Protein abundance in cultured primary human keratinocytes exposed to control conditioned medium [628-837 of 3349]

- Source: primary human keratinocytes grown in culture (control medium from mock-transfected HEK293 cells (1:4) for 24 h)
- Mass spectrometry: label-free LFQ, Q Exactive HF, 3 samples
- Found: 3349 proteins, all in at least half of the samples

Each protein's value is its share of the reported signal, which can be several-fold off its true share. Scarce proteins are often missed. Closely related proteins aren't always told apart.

Rank	Gene	Name	Abundance (%)
628	HEXB	Beta-hexosaminidase subunit beta	0.031
629	SEC61A1/SEC61A2	Protein transport protein Sec61 subunit alpha isoform 1	0.031
630	PSMC1	26S proteasome regulatory subunit 4	0.031
631	EIF3F	Eukaryotic translation initiation factor 3 subunit F	0.031
632	ATL3	Atlastin-3	0.031
633	EIF3B	Eukaryotic translation initiation factor 3 subunit B	0.031
634	PRDX4	Peroxiredoxin-4	0.031
635	PXN	Paxillin	0.031
636	EIF4E	Eukaryotic translation initiation factor 4E	0.031
637	FBL	rRNA 2'-O-methyltransferase fibrillarin	0.031
638	TXNDC5	Thioredoxin domain-containing protein 5	0.03
639	NIBAN2	Protein Niban 2	0.03
640	PSMD7	26S proteasome non-ATPase regulatory subunit 7	0.03
641	CD2AP	CD2-associated protein	0.03
642	NACA	Nascent polypeptide-associated complex subunit alpha	0.03
643	PSMD3	26S proteasome non-ATPase regulatory subunit 3	0.03
644	FKBP3	Peptidyl-prolyl cis-trans isomerase FKBP3	0.03
645	KRT6B	Keratin, type II cytoskeletal 6B	0.03
646	U2AF2	Splicing factor U2AF 65 kDa subunit	0.03
647	LRPPRC	Leucine-rich PPR motif-containing protein, mitochondrial	0.03
648	PSMC2	26S proteasome regulatory subunit 7	0.03
649	RECQL	ATP-dependent DNA helicase Q1	0.03
650	PSME1	Proteasome activator complex subunit 1	0.03
651	PDXK	Pyridoxal kinase	0.03
652	MYO1B	Unconventional myosin-Ib	0.03
653	SPCS1	Microsomal signal peptidase 12 kDa subunit	0.03
654	ZYX	Zyxin	0.03
655	PSMD14	26S proteasome non-ATPase regulatory subunit 14	0.03
656	RPL35A	Large ribosomal subunit protein eL33	0.03
657	MAOA	Amine oxidase [flavin-containing] A	0.029
658	ITGB4	Integrin beta-4	0.029
659	MAP2K1	Dual specificity mitogen-activated protein kinase kinase 1	0.029
660	UBE2K	Ubiquitin-conjugating enzyme E2 K	0.029
661	FUBP1	Far upstream element-binding protein 1	0.029
662	TMX3	Protein disulfide-isomerase TMX3	0.029
663	NPC2	NPC intracellular cholesterol transporter 2	0.029
664	SKP1	S-phase kinase-associated protein 1	0.029
665	EIF3I	Eukaryotic translation initiation factor 3 subunit I	0.029
666	SCAMP1	Secretory carrier-associated membrane protein 1	0.029
667	SSR4	Translocon-associated protein subunit delta	0.029
668	SCP2	Sterol carrier protein 2	0.029
669	FLNA	Filamin-A	0.029
670	CYB5R1	NADH-cytochrome b5 reductase 1	0.029
671	HSPH1	Heat shock protein 105 kDa	0.029
672	PDCD6IP	Programmed cell death 6-interacting protein	0.029
673	TSPO	Translocator protein	0.029
674	DGKA	Diacylglycerol kinase alpha	0.029
675	PTMS	Parathymosin	0.029
676	B2M	Beta-2-microglobulin	0.029
677	SRSF6	Serine/arginine-rich splicing factor 6	0.029
678	PRPS2	Ribose-phosphate pyrophosphokinase 2	0.029
679	BLVRB	Flavin reductase (NADPH)	0.029
680	RPS9	Small ribosomal subunit protein uS4	0.029
681	DHCR7	7-dehydrocholesterol reductase	0.029
682	PPP1CB	Serine/threonine-protein phosphatase PP1-beta catalytic subunit	0.029
683	RPL13A	Large ribosomal subunit protein uL13	0.029
684	PSMB4	Proteasome subunit beta type-4	0.029
685	YARS1	Tyrosine--tRNA ligase, cytoplasmic	0.029
686	ATP1B3	Sodium/potassium-transporting ATPase subunit beta-3	0.028
687	RAB18	Ras-related protein Rab-18	0.028
688	KRT10	Keratin, type I cytoskeletal 10	0.028
689	ETFB	Electron transfer flavoprotein subunit beta	0.028
690	TMBIM1	Protein lifeguard 3	0.028
691	LAMB3	Laminin subunit beta-3	0.028
692	ERP44	Endoplasmic reticulum resident protein 44	0.028
693	AARS1	Alanine--tRNA ligase, cytoplasmic	0.028
694	RPS24	Small ribosomal subunit protein eS24	0.028
695	KARS1	Lysine--tRNA ligase	0.028
696	LYPLA1	Acyl-protein thioesterase 1	0.028
697	ATP5MG	ATP synthase F(0) complex subunit g, mitochondrial	0.028
698	PABPC1/PABPC3	Polyadenylate-binding protein 1	0.028
699	OTUB1	Ubiquitin thioesterase OTUB1	0.028
700	SLC25A24	Mitochondrial adenyl nucleotide antiporter SLC25A24	0.028
701	IMUP	Immortalization up-regulated protein	0.028
702	RPS15A	Small ribosomal subunit protein uS8	0.028
703	ATOX1	Copper transport protein ATOX1	0.028
704	RPL29	Large ribosomal subunit protein eL29	0.028
705	ARL8B	ADP-ribosylation factor-like protein 8B	0.028
706	ELOC	Elongin-C	0.028
707	SLC25A1	Tricarboxylate transport protein, mitochondrial	0.027
708	SEPTIN7	Septin-7	0.027
709	ECHS1	Enoyl-CoA hydratase, mitochondrial	0.027
710	AP2B1	AP-2 complex subunit beta	0.027
711	PITPNB	Phosphatidylinositol transfer protein beta isoform	0.027
712	DAZAP1	DAZ-associated protein 1	0.027
713	PCNA	Proliferating cell nuclear antigen	0.027
714	STOML2	Stomatin-like protein 2, mitochondrial	0.027
715	EIF2S1	Eukaryotic translation initiation factor 2 subunit 1	0.027
716	FERMT1	Fermitin family homolog 1	0.027
717	NOMO2/NOMO3	BOS complex subunit NOMO2	0.027
718	AIMP1	Aminoacyl tRNA synthase complex-interacting multifunctional protein 1	0.027
719	CDC37	Hsp90 co-chaperone Cdc37	0.027
720	RPS6	Small ribosomal subunit protein eS6	0.027
721	SLIRP	SRA stem-loop-interacting RNA-binding protein, mitochondrial	0.027
722	SRSF2	Serine/arginine-rich splicing factor 2	0.027
723	NAXE	NAD(P)H-hydrate epimerase	0.027
724	ITGA3	Integrin alpha-3	0.027
725	PSMD12	26S proteasome non-ATPase regulatory subunit 12	0.027
726	HLA-A	HLA class I histocompatibility antigen, A alpha chain	0.027
727	PDHB	Pyruvate dehydrogenase E1 component subunit beta, mitochondrial	0.027
728	TOR1AIP1	Torsin-1A-interacting protein 1	0.027
729	KRT6A	Keratin, type II cytoskeletal 6A	0.026
730	ELOVL1	Very long chain fatty acid elongase 1	0.026
731	CD99	CD99 antigen	0.026
732	VPS29	Vacuolar protein sorting-associated protein 29	0.026
733	KTN1	Kinectin	0.026
734	SNRPF	Small nuclear ribonucleoprotein F	0.026
735	TMOD3	Tropomodulin-3	0.026
736	ACAT1	Acetyl-CoA acetyltransferase, mitochondrial	0.026
737	CDH1	Cadherin-1	0.026
738	RUVBL2	RuvB-like 2	0.026
739	PSMD8	26S proteasome non-ATPase regulatory subunit 8	0.026
740	EPRS1	Bifunctional glutamate/proline--tRNA ligase	0.026
741	ANXA11	Annexin A11	0.026
742	ACSL3	Fatty acid CoA ligase Acsl3	0.026
743	H3BN98	40S ribosomal protein S15a	0.026
744	G6PD	Glucose-6-phosphate 1-dehydrogenase	0.026
745	RPL24	Large ribosomal subunit protein eL24	0.026
746	CORO1B	Coronin-1B	0.026
747	TWF2	Twinfilin-2	0.026
748	SNX3	Sorting nexin-3	0.026
749	PDCD10	Programmed cell death protein 10	0.026
750	ASNS	Asparagine synthetase [glutamine-hydrolyzing]	0.026
751	CBX3	Chromobox protein homolog 3	0.026
752	MTCH2	Mitochondrial carrier homolog 2	0.026
753	ANP32A	Acidic leucine-rich nuclear phosphoprotein 32 family member A	0.026
754	LDLR	Low-density lipoprotein receptor	0.026
755	RPL23A	Large ribosomal subunit protein uL23	0.026
756	LSS	Lanosterol synthase	0.025
757	SUCLG1	Succinate--CoA ligase [ADP/GDP-forming] subunit alpha, mitochondrial	0.025
758	IMPDH1	Inosine-5'-monophosphate dehydrogenase 1	0.025
759	MCFD2	Multiple coagulation factor deficiency protein 2	0.025
760	HSD17B10	3-hydroxyacyl-CoA dehydrogenase type-2	0.025
761	RPL17	Large ribosomal subunit protein uL22	0.025
762	REXO2	Oligoribonuclease, mitochondrial	0.025
763	BSG	Basigin	0.025
764	ITPR3	Inositol 1,4,5-trisphosphate-gated calcium channel ITPR3	0.025
765	APMAP	Adipocyte plasma membrane-associated protein	0.025
766	APEX1	DNA repair nuclease/redox regulator APEX1	0.025
767	CPNE3	Copine-3	0.025
768	RPS26/RPS26P11	Small ribosomal subunit protein eS26	0.025
769	ABCE1	ATP-binding cassette sub-family E member 1	0.025
770	PCYOX1	Prenylcysteine oxidase 1	0.025
771	DYNC1I2	Cytoplasmic dynein 1 intermediate chain 2	0.025
772	IPO5	Importin-5	0.025
773	ILF3	Interleukin enhancer-binding factor 3	0.025
774	GALE	UDP-glucose 4-epimerase	0.025
775	CAB39	Calcium-binding protein 39	0.025
776	TOMM40	Mitochondrial import receptor subunit TOM40 homolog	0.025
777	DPP3	Dipeptidyl peptidase 3	0.025
778	UBA6	Ubiquitin-like modifier-activating enzyme 6	0.025
779	TES	Testin	0.025
780	EIF1AX/EIF1AY	Eukaryotic translation initiation factor 1A, X-chromosomal	0.025
781	MGST3	Glutathione S-transferase 3, mitochondrial	0.025
782	RPL35	Large ribosomal subunit protein uL29	0.025
783	SARG	Specifically androgen-regulated gene protein	0.025
784	TSPAN1	Tetraspanin-1	0.025
785	TMEM33	Transmembrane protein 33	0.025
786	MVP	Major vault protein	0.025
787	NAMPT	Nicotinamide phosphoribosyltransferase	0.025
788	DBN1	Drebrin	0.025
789	ATP5MJ	ATP synthase F(0) complex subunit j, mitochondrial	0.024
790	ATP5F1E/ATP5F1EP2	ATP synthase F(1) complex subunit epsilon, mitochondrial	0.024
791	EIF3C/EIF3CL	Eukaryotic translation initiation factor 3 subunit C	0.024
792	PSMC6	26S proteasome regulatory subunit 10B	0.024
793	ARHGDIB	Rho GDP-dissociation inhibitor 2	0.024
794	PUF60	Poly(U)-binding-splicing factor PUF60	0.024
795	RPS29	Small ribosomal subunit protein uS14	0.024
796	KIAA0930	Uncharacterized protein KIAA0930	0.024
797	SPTAN1	Spectrin alpha chain, non-erythrocytic 1	0.024
798	RAP1GDS1	Rap1 GTPase-GDP dissociation stimulator 1	0.024
799	ATP6V1A	V-type proton ATPase catalytic subunit A	0.024
800	CDC5L	Cell division cycle 5-like protein	0.024
801	TFG	Protein TFG	0.024
802	UFM1	Ubiquitin-fold modifier 1	0.024
803	STOM	Stomatin	0.024
804	USP14	Ubiquitin carboxyl-terminal hydrolase 14	0.024
805	ALDH7A1	Alpha-aminoadipic semialdehyde dehydrogenase	0.024
806	IDH2	Isocitrate dehydrogenase [NADP], mitochondrial	0.024
807	CTSZ	Cathepsin Z	0.024
808	CA2	Carbonic anhydrase 2	0.024
809	DNAJB11	DnaJ homolog subfamily B member 11	0.024
810	RTKN	Rhotekin	0.024
811	M0QYT0	RRM domain-containing protein	0.024
812	KHDRBS1	KH domain-containing, RNA-binding, signal transduction-associated protein 1	0.024
813	TNPO1	Transportin-1	0.024
814	RARS1	Arginine--tRNA ligase, cytoplasmic	0.024
815	CRYZ	Quinone oxidoreductase	0.024
816	RMDN3	Regulator of microtubule dynamics protein 3	0.024
817	ELAVL1	ELAV-like protein 1	0.023
818	LSM2	U6 snRNA-associated Sm-like protein LSm2	0.023
819	COPB2	Coatomer subunit beta'	0.023
820	ESYT1	Extended synaptotagmin-1	0.023
821	H1-5	Histone H1.5	0.023
822	MTHFD1	C-1-tetrahydrofolate synthase, cytoplasmic	0.023
823	SRP14	Signal recognition particle 14 kDa protein	0.023
824	RPL26	Large ribosomal subunit protein uL24	0.023
825	TXNL1	Thioredoxin-like protein 1	0.023
826	SCD	Stearoyl-CoA desaturase	0.023
827	GSPT1/GSPT2	Eukaryotic peptide chain release factor GTP-binding subunit ERF3A	0.023
828	PEA15	Astrocytic phosphoprotein PEA-15	0.023
829	MT-CO2	Cytochrome c oxidase subunit 2	0.023
830	USP47	Ubiquitin carboxyl-terminal hydrolase 47	0.023
831	PDCD6	Programmed cell death protein 6	0.023
832	CARS1	Cysteine--tRNA ligase, cytoplasmic	0.023
833	DBNL	Drebrin-like protein	0.023
834	TARDBP	TAR DNA-binding protein 43	0.023
835	ACACA	Acetyl-CoA carboxylase 1	0.023
836	IARS1	Isoleucine--tRNA ligase, cytoplasmic	0.022
837	IPO7	Importin-7	0.022